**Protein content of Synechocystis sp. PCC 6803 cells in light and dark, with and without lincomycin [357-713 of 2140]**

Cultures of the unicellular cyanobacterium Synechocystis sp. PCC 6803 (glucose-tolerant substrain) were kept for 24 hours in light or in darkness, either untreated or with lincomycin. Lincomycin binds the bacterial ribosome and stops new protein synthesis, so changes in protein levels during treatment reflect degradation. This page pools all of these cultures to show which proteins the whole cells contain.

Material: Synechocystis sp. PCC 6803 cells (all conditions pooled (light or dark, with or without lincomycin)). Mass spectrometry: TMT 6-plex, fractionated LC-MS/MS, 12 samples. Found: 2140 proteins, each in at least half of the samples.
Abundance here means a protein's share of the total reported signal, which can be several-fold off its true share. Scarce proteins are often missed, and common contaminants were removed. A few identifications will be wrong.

357. slr1619 (Slr1619 protein) [0.075%]
358. ccmK1 (Carboxysome shell protein CcmK1) [0.075%]
359. malQ (4-alpha-glucanotransferase) [0.075%]
360. purC (Phosphoribosylaminoimidazole-succinocarboxamide synthase) [0.075%]
361. gltA (Citrate synthase) [0.075%]
362. sll0043 (histidine kinase) [0.075%]
363. ilvE (Probable branched-chain-amino-acid aminotransferase) [0.075%]
364. trpS (Tryptophan--tRNA ligase) [0.075%]
365. slr1934 [0.075%]
366. rnj (Ribonuclease J) [0.075%]
367. sll0267 (Sll0267 protein) [0.074%]
368. leuB (3-isopropylmalate dehydrogenase) [0.074%]
369. sll0086 (Putative arsenical pump-driving ATPase) [0.074%]
370. cpcD (Phycobilisome 8.9 kDa linker polypeptide, phycocyanin-associated, rod) [0.074%]
371. hemL (Glutamate-1-semialdehyde 2,1-aminomutase) [0.074%]
372. slr2088 [0.074%]
373. rplS (Large ribosomal subunit protein bL19) [0.073%]
374. slr1557 (Slr1557 protein) [0.073%]
375. sll1370 [0.073%]
376. slr1763 (Slr1763 protein) [0.073%]
377. ndbB (Demethylphylloquinone reductase NdbB) [0.073%]
378. folE (GTP cyclohydrolase 1) [0.073%]
379. chlI (Magnesium-chelatase subunit ChlI) [0.073%]
380. sll0136 [0.073%]
381. sll1841 [0.073%]
382. murF (UDP-N-acetylmuramoyl-tripeptide--D-alanyl-D-alanine ligase) [0.073%]
383. proA1 (Gamma-glutamyl phosphate reductase 1) [0.072%]
384. slr1540 (UDP-glucose 4-epimerase) [0.072%]
385. trpB (Tryptophan synthase beta chain) [0.072%]
386. sll0654 (Alkaline phosphatase) [0.072%]
387. argB (Acetylglutamate kinase) [0.071%]
388. sll1033 (Sll1033 protein) [0.071%]
389. psb28 (Photosystem II reaction center Psb28 protein) [0.071%]
390. dnaN (Beta sliding clamp) [0.071%]
391. sll0936 (Uncharacterized protein sll0936) [0.071%]
392. rplR (Large ribosomal subunit protein uL18) [0.071%]
393. sll0314 (Sll0314 protein) [0.07%]
394. slr1338 (Slr1338 protein) [0.07%]
395. sll0208 (Aldehyde decarbonylase) [0.07%]
396. sll1384 (Sll1384 protein) [0.07%]
397. slr0013 (Slr0013 protein) [0.07%]
398. slr0073 (Sensory transduction histidine kinase) [0.07%]
399. slr1385 (Slr1385 protein) [0.07%]
400. sll0245 [0.07%]
401. gpx2 (Hydroperoxy fatty acid reductase Gpx2) [0.069%]
402. psaL (Photosystem I reaction center subunit XI) [0.069%]
403. hemF (Oxygen-dependent coproporphyrinogen-III oxidase) [0.069%]
404. ssr1528 (Ssr1528 protein) [0.069%]
405. slr0825 (Slr0825 protein) [0.069%]
406. atpF (ATP synthase subunit b) [0.068%]
407. slr1800 (Slr1800 protein) [0.068%]
408. sll1582 (Sll1582 protein) [0.068%]
409. slr0869 (Slr0869 protein) [0.068%]
410. slr1223 (Epimerase family protein slr1223) [0.068%]
411. psbV (Photosystem II extrinsic protein V) [0.068%]
412. slr1924 (D-alanyl-D-alanine carboxypeptidase) [0.068%]
413. sll1272 (Sll1272 protein) [0.067%]
414. sll1178 (Uncharacterized protein sll1178) [0.067%]
415. slr0559 [0.067%]
416. ftsH1 (ATP-dependent zinc metalloprotease FtsH 1) [0.067%]
417. slr7024 (Slr7024 protein) [0.067%]
418. futA2 (Iron uptake protein A2) [0.067%]
419. pyrR (Bifunctional protein PyrR) [0.067%]
420. sll0048 (Sll0048 protein) [0.067%]
421. slr0207 (gluconokinase) [0.067%]
422. mrgA (Protein MrgA) [0.067%]
423. kdpB (Potassium-transporting ATPase ATP-binding subunit) [0.066%]
424. slr0863 (Metalloprotease slr0863) [0.066%]
425. slr1841 (Slr1841 protein) [0.066%]
426. gap1 (Glyceraldehyde-3-phosphate dehydrogenase 1) [0.066%]
427. ahcY (Adenosylhomocysteinase) [0.066%]
428. slr6097 (Type I site-specific deoxyribonuclease) [0.066%]
429. psb27 (Photosystem II lipoprotein Psb27) [0.066%]
430. argF (Ornithine carbamoyltransferase) [0.065%]
431. slr0079 [0.065%]
432. sll0148 (Sll0148 protein) [0.065%]
433. sll1298 (Putative carboxymethylenebutenolidase) [0.065%]
434. ftrC (Ferredoxin-thioredoxin reductase, catalytic chain) [0.065%]
435. sll0209 (Long-chain acyl-[acyl-carrier-protein] reductase) [0.065%]
436. sll1242 (Uncharacterized methyltransferase sll1242) [0.065%]
437. sll1533 [0.064%]
438. dnaJ1 (Chaperone protein DnaJ 1) [0.064%]
439. thiE (Thiamine-phosphate synthase) [0.064%]
440. sll1481 (Sll1481 protein) [0.064%]
441. lysA (Diaminopimelate decarboxylase) [0.064%]
442. slr1740 (Extracellular solute-binding protein) [0.064%]
443. psbD (Photosystem II D2 protein) [0.064%]
444. slr1512 (Slr1512 protein) [0.064%]
445. sll0602 (Sll0602 protein) [0.063%]
446. slr1949 (Thylakoid membrane protein slr1949) [0.063%]
447. ndk (Nucleoside diphosphate kinase) [0.063%]
448. rpsU (Small ribosomal subunit protein bS21) [0.063%]
449. minD (Septum site-determining protein MinD) [0.063%]
450. slr1857 [0.063%]
451. slr1744 [0.063%]
452. slr1784 [0.063%]
453. ftsY (Signal recognition particle receptor FtsY) [0.063%]
454. sll1226 [0.062%]
455. slr0606 (Slr0606 protein) [0.062%]
456. sll1687 (Sll1687 protein) [0.062%]
457. ggpS (Glucosylglycerol-phosphate synthase) [0.062%]
458. slr1854 (Slr1854 protein) [0.062%]
459. hhoA (Putative serine protease HhoA) [0.062%]
460. psbA2/psbA1 (Photosystem II protein D1 2) [0.062%]
461. mtnA (Methylthioribose-1-phosphate isomerase) [0.061%]
462. sll1060 (UPF0182 protein sll1060) [0.061%]
463. sll5080 (Non-heme chloroperoxidase) [0.061%]
464. slr0106 (Slr0106 protein) [0.061%]
465. folD (Bifunctional protein FolD) [0.061%]
466. slr2032 [0.061%]
467. glyQ (Glycine--tRNA ligase alpha subunit) [0.061%]
468. slr0503 (Ycf66-like protein) [0.061%]
469. pds (Phytoene dehydrogenase) [0.061%]
470. slr0695 (Slr0695 protein) [0.061%]
471. slr0484 (histidine kinase) [0.061%]
472. sll0816 (Uncharacterized oxidoreductase sll0816) [0.06%]
473. slr0369 (Cation or drug efflux system protein) [0.06%]
474. slr1940 (Slr1940 protein) [0.06%]
475. slr1224 [0.06%]
476. rpsG (Small ribosomal subunit protein uS7) [0.06%]
477. gabD (Probable succinate-semialdehyde dehydrogenase [NADP(+)]) [0.06%]
478. slr0074 (Iron-sulfur cluster assembly SufBD family protein slr0074) [0.06%]
479. sll0630 (Sll0630 protein) [0.059%]
480. slr0938 [0.059%]
481. slr2131 (Cation or drug efflux system protein) [0.059%]
482. pdxJ (Pyridoxine 5'-phosphate synthase) [0.059%]
483. slr0209 (Slr0209 protein) [0.059%]
484. slr0731 (Slr0731 protein) [0.059%]
485. slr1220 (Slr1220 protein) [0.059%]
486. anmK (Anhydro-N-acetylmuramic acid kinase) [0.059%]
487. smc (Chromosome partition protein Smc) [0.058%]
488. rpiA (Ribose-5-phosphate isomerase A) [0.058%]
489. ssl2245 (Ssl2245 protein) [0.058%]
490. slr1277 [0.058%]
491. slr0600 (Slr0600 protein) [0.058%]
492. slr0451 [0.058%]
493. gshB (Glutathione synthetase) [0.058%]
494. sll1663 (Sll1663 protein) [0.058%]
495. rpsR (Small ribosomal subunit protein bS18) [0.058%]
496. slr0031 (Slr0031 protein) [0.058%]
497. speA1 (Biosynthetic arginine decarboxylase 1) [0.058%]
498. hisA (1-(5-phosphoribosyl)-5-[(5-phosphoribosylamino)methylideneamino] imidazole-4-carboxamide isomerase) [0.058%]
499. panC/cmk (Bifunctional pantoate ligase/cytidylate kinase) [0.058%]
500. sll0723 (Sll0723 protein) [0.058%]
501. sll1121 (DNA 3'-5' helicase) [0.057%]
502. slr0323 [0.057%]
503. frmA (S-(hydroxymethyl)glutathione dehydrogenase) [0.057%]
504. hemB (Delta-aminolevulinic acid dehydratase) [0.057%]
505. sll0068 (Sll0068 protein) [0.057%]
506. ddl (D-alanine--D-alanine ligase) [0.057%]
507. rplW (Large ribosomal subunit protein uL23) [0.057%]
508. slr0637 (Slr0637 protein) [0.057%]
509. pacS (Probable copper-transporting ATPase PacS) [0.057%]
510. vipp1 (Membrane-associated protein Vipp1) [0.057%]
511. slr1859 (Anti-sigma factor antagonist) [0.056%]
512. hisS (Histidine--tRNA ligase) [0.056%]
513. uvrB (UvrABC system protein B) [0.056%]
514. slr6095 (site-specific DNA-methyltransferase (adenine-specific)) [0.056%]
515. rplM (Large ribosomal subunit protein uL13) [0.056%]
516. sll1830 (Sll1830 protein) [0.056%]
517. sll0606 (Sll0606 protein) [0.056%]
518. sll0414 (Sll0414 protein) [0.056%]
519. sll1530 (Sll1530 protein) [0.056%]
520. slr1063 (Slr1063 protein) [0.056%]
521. slr1923 (Slr1923 protein) [0.055%]
522. sll0320 [0.055%]
523. proA2 (Gamma-glutamyl phosphate reductase 2) [0.055%]
524. ppa (Inorganic pyrophosphatase) [0.055%]
525. slr1243 (Slr1243 protein) [0.055%]
526. pyrG (CTP synthase) [0.055%]
527. sll1496 (Mannose-1-phosphate guanyltransferase) [0.055%]
528. sll0934 [0.055%]
529. sll1673 (histidine kinase) [0.055%]
530. hemE (Uroporphyrinogen decarboxylase) [0.055%]
531. slr6102 (Type I restriction enzyme endonuclease subunit) [0.055%]
532. ilvH (Acetolactate synthase small subunit) [0.055%]
533. aroA (3-phosphoshikimate 1-carboxyvinyltransferase) [0.054%]
534. chlM (Magnesium-protoporphyrin O-methyltransferase) [0.054%]
535. fabF (3-oxoacyl-[acyl-carrier-protein] synthase 2) [0.054%]
536. slr1609 (Long-chain-fatty-acid CoA ligase) [0.054%]
537. atpG (ATP synthase gamma chain) [0.054%]
538. slr0809 [0.054%]
539. hisZ (ATP phosphoribosyltransferase regulatory subunit) [0.054%]
540. sll1680 (peptide-methionine (R)-S-oxide reductase) [0.054%]
541. murD (UDP-N-acetylmuramoylalanine--D-glutamate ligase) [0.054%]
542. slr1047 [0.054%]
543. fda (Fructose-bisphosphate aldolase class 1) [0.054%]
544. slr2144 (Slr2144 protein) [0.054%]
545. rpsS (Small ribosomal subunit protein uS19) [0.053%]
546. pcyA (Phycocyanobilin:ferredoxin oxidoreductase) [0.053%]
547. metG (Methionine--tRNA ligase) [0.053%]
548. dfa4 (Putative diflavin flavoprotein A 4) [0.053%]
549. sll0039 (CheY subfamily) [0.053%]
550. slr1140 (3-amino-5-hydroxybenzoic acid synthase) [0.053%]
551. slr0635 (Slr0635 protein) [0.053%]
552. sll1871 (Circadian input-output histidine kinase CikA) [0.053%]
553. slr1975 (Renin-binding protein) [0.053%]
554. slr1761 [0.053%]
555. thyX (Flavin-dependent thymidylate synthase) [0.053%]
556. sll0445 (Sll0445 protein) [0.053%]
557. pgl (6-phosphogluconolactonase) [0.053%]
558. slr0193 (RNA-binding protein) [0.052%]
559. ycf4 (Photosystem I assembly protein Ycf4) [0.052%]
560. slr2100 (Regulatory components of sensory transduction system) [0.052%]
561. cugP (UTP--glucose-1-phosphate uridylyltransferase) [0.052%]
562. slr1028 (Slr1028 protein) [0.052%]
563. slr1958 (Slr1958 protein) [0.052%]
564. proC (Pyrroline-5-carboxylate reductase) [0.052%]
565. sll1563 (Sll1563 protein) [0.051%]
566. slr0420 (Slr0420 protein) [0.051%]
567. sll0236 (Sll0236 protein) [0.051%]
568. slr1411 (Putative nickel insertion protein) [0.051%]
569. slr1227 [0.051%]
570. slr1342 (Slr1342 protein) [0.051%]
571. slr0088 [0.051%]
572. fbp (Fructose-1,6-bisphosphatase class 1) [0.051%]
573. ssr2998 [0.051%]
574. slr1048 [0.051%]
575. sll0022 (Sll0022 protein) [0.051%]
576. sll0274 (Sll0274 protein) [0.051%]
577. adk1 (Adenylate kinase 1) [0.051%]
578. slr2105 (Slr2105 protein) [0.051%]
579. sll1961 (Sll1961 protein) [0.05%]
580. slr1881 [0.05%]
581. psbP (CyanoP) [0.05%]
582. uvrA (UvrABC system protein A) [0.05%]
583. slr1124 [0.05%]
584. slr1968 (Slr1968 protein) [0.05%]
585. clpP1 (ATP-dependent Clp protease proteolytic subunit 1) [0.05%]
586. slr2070 (Slr2070 protein) [0.05%]
587. slr1393 (histidine kinase) [0.05%]
588. slr7060 (Slr7060 protein) [0.05%]
589. pyrH (Uridylate kinase) [0.05%]
590. sll1273 (Sll1273 protein) [0.05%]
591. clpP3 (Probable ATP-dependent Clp protease proteolytic subunit 3) [0.049%]
592. gdmH (Guanidine hydrolase) [0.049%]
593. sll0759 (ABC transporter) [0.049%]
594. sll1515 (Sll1515 protein) [0.049%]
595. sll1895 (Uncharacterized protein sll1895) [0.049%]
596. slr1067 [0.049%]
597. sll1526 (Uncharacterized protein sll1526) [0.049%]
598. slr0260 [0.049%]
599. bfrA (Bacterial ferritin) [0.049%]
600. slr1962 (Slr1962 protein) [0.049%]
601. rpmI (Large ribosomal subunit protein bL35) [0.049%]
602. sll1757 (Sll1757 protein) [0.049%]
603. sll0588 (Sll0588 protein) [0.048%]
604. slr1616 (Slr1616 protein) [0.048%]
605. slr0650 (Slr0650 protein) [0.048%]
606. pheS (Phenylalanine--tRNA ligase alpha subunit) [0.048%]
607. sll1699 (Extracellular solute-binding protein) [0.048%]
608. slr1939 (Slr1939 protein) [0.048%]
609. slr1670 (Slr1670 protein) [0.048%]
610. rpsF (Small ribosomal subunit protein bS6) [0.048%]
611. sll0404 [0.048%]
612. slr1900 (Slr1900 protein) [0.048%]
613. slr0333 (Slr0333 protein) [0.047%]
614. ispG (4-hydroxy-3-methylbut-2-en-1-yl diphosphate synthase (ferredoxin)) [0.047%]
615. sll0045 [0.047%]
616. slr1816 (Slr1816 protein) [0.047%]
617. sll5079 (Sll5079 protein) [0.047%]
618. slr2143 [0.047%]
619. purQ (Phosphoribosylformylglycinamidine synthase subunit PurQ) [0.047%]
620. cysC (Probable adenylyl-sulfate kinase) [0.047%]
621. slr1648 (Slr1648 protein) [0.047%]
622. rpsT (Small ribosomal subunit protein bS20) [0.047%]
623. slr0075 (Probable ATP-dependent transporter slr0075) [0.047%]
624. gmk (Guanylate kinase) [0.047%]
625. tyrS (Tyrosine--tRNA ligase) [0.046%]
626. sll0173 (Virginiamycin B lyase) [0.046%]
627. purF (Amidophosphoribosyltransferase) [0.046%]
628. sll1967 (Uncharacterized RNA methyltransferase sll1967) [0.046%]
629. slr0841 (Slr0841 protein) [0.046%]
630. sigA (RNA polymerase sigma factor SigA) [0.046%]
631. drgA (Protein DrgA) [0.046%]
632. sll1314 [0.046%]
633. slr2089 [0.046%]
634. psbU (Photosystem II extrinsic protein U) [0.046%]
635. sll1218 [0.045%]
636. slr1659 (Slr1659 protein) [0.045%]
637. slr1615 [0.045%]
638. nadK1 (NAD kinase 1) [0.045%]
639. gcvT (Aminomethyltransferase) [0.045%]
640. slr1046 [0.045%]
641. slr0689 (Slr0689 protein) [0.045%]
642. petA (Cytochrome f) [0.045%]
643. mutS (DNA mismatch repair protein MutS) [0.045%]
644. sphX (Protein SphX) [0.045%]
645. cpcT (Chromophore lyase CpcT/CpeT) [0.045%]
646. argC (N-acetyl-gamma-glutamyl-phosphate reductase) [0.045%]
647. slr0049 (Carboxyaminopropylagmatine dehydrogenase) [0.045%]
648. atpH (ATP synthase subunit delta) [0.045%]
649. pyrE (Orotate phosphoribosyltransferase) [0.045%]
650. sll1424 (Sll1424 protein) [0.045%]
651. sll1307 (Sll1307 protein) [0.045%]
652. lepA (Elongation factor 4) [0.045%]
653. sll1527 (Sll1527 protein) [0.045%]
654. slr1590 (Slr1590 protein) [0.044%]
655. upp (Uracil phosphoribosyltransferase) [0.044%]
656. slr8030 (Slr8030 protein) [0.044%]
657. slr2005 (Slr2005 protein) [0.044%]
658. slr1735 (ABC transporter) [0.044%]
659. slr1263 (Slr1263 protein) [0.044%]
660. rplQ (Large ribosomal subunit protein bL17) [0.044%]
661. thrC (Threonine synthase) [0.044%]
662. sll2002 (Sll2002 protein) [0.044%]
663. sll0997 (Probable thylakoid lumen protein sll0997) [0.044%]
664. hisH (Imidazole glycerol phosphate synthase subunit HisH) [0.044%]
665. slr1270 (Slr1270 protein) [0.044%]
666. acpP (Acyl carrier protein) [0.044%]
667. sll7090 (Uncharacterized protein) [0.044%]
668. spoT (Probable guanosine-3',5'-bis(diphosphate) 3'-pyrophosphohydrolase) [0.044%]
669. slr0105 (Slr0105 protein) [0.044%]
670. sll1873 (Sll1873 protein) [0.044%]
671. pyrB (Aspartate carbamoyltransferase catalytic subunit) [0.044%]
672. slr1056 (Slr1056 protein) [0.044%]
673. sll0006 [0.044%]
674. rpmF (Large ribosomal subunit protein bL32) [0.044%]
675. dapA (4-hydroxy-tetrahydrodipicolinate synthase) [0.044%]
676. slr0042 (Slr0042 protein) [0.044%]
677. slr0891 [0.044%]
678. slr1122 (Slr1122 protein) [0.044%]
679. mtnP (S-methyl-5'-thioadenosine phosphorylase) [0.044%]
680. sll0887 (Sll0887 protein) [0.044%]
681. sll1106 (Sll1106 protein) [0.044%]
682. ssl2874 (Putative regulatory protein ssl2874) [0.043%]
683. slr1541 (Slr1541 protein) [0.043%]
684. slr0923 (Probable small ribosomal subunit protein cS23) [0.043%]
685. nhaS3 (High-affinity Na(+)/H(+) antiporter NhaS3) [0.043%]
686. sll1739 (Sll1739 protein) [0.043%]
687. sll1127 [0.043%]
688. slr1034 (Thylakoid-associated single-stranded DNA-binding protein slr1034) [0.043%]
689. slr0697 (Slr0697 protein) [0.043%]
690. sll0023 (Sll0023 protein) [0.043%]
691. sll1306 (Sll1306 protein) [0.042%]
692. sll0781 (Sll0781 protein) [0.042%]
693. slr1944 (Slr1944 protein) [0.042%]
694. sll1305 (Sll1305 protein) [0.042%]
695. glk (Glucokinase) [0.042%]
696. slr0904 (Slr0904 protein) [0.042%]
697. psaE (Photosystem I reaction center subunit IV) [0.042%]
698. slr0039 (Uncharacterized protein slr0039) [0.042%]
699. sll0645 (Sll0645 protein) [0.042%]
700. ssl0352 (Ssl0352 protein) [0.042%]
701. pyk1 (Pyruvate kinase 1) [0.042%]
702. nadE (Glutamine-dependent NAD(+) synthetase) [0.042%]
703. sll1927 (ABC transporter) [0.042%]
704. purK (N5-carboxyaminoimidazole ribonucleotide synthase) [0.042%]
705. slr0537 (Uncharacterized sugar kinase slr0537) [0.042%]
706. cmpB (Bicarbonate transport system permease protein CmpB) [0.041%]
707. ndhB (NAD(P)H-quinone oxidoreductase subunit 2) [0.041%]
708. sll0069 (Sll0069 protein) [0.041%]
709. slr0862 [0.041%]
710. rsgA (Small ribosomal subunit biogenesis GTPase RsgA) [0.041%]
711. sll0053 [0.041%]
712. ndhJ (NAD(P)H-quinone oxidoreductase subunit J) [0.041%]
713. dtd3 (D-aminoacyl-tRNA deacylase) [0.041%]